Title: Plasmodium falciparum PF3D7_0918200.1 (Large ribosomal subunit protein uL3c)

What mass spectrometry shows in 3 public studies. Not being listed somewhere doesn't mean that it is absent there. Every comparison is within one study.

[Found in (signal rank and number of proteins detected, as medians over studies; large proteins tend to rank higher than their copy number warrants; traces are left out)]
* cultured cells: rank 2300 of 3500 (1 study)
* asexual blood stage (Plasmodium falciparum with Homo sapiens): rank 3100 of 5900 (1 study)
* gametocytes: rank 3000 of 4300 (1 study)